# PORB – Protochlorophyllide reductase B, chloroplastic in Oryza sativa

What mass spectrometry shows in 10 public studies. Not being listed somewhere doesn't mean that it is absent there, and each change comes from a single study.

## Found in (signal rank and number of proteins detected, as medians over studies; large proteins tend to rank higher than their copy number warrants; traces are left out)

- shoot (Oryza sativa with Rhizoctonia solani) | #350 of 4300 (1 study)
- shoot | #350 of 4300 (1 study)
- seedling | #440 of 4200 (1 study)
- leaf | #680 of 6800 (6 studies, 38 to 1500)
- leaf (Oryza sativa with Magnaporthe oryzae) | #480 of 2300 (1 study)

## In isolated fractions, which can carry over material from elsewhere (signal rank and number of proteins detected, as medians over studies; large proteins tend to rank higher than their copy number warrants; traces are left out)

- chloroplasts, membranes | #71 of 440 (1 study)
- shoot, extracellular vesicles | #840 of 3900 (1 study)

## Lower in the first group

- leaves of greenhouse-grown Oryza sativa cv. Nipponbare plants | Schizotetranychus oryzae infestation vs control | 2.3× (n=3)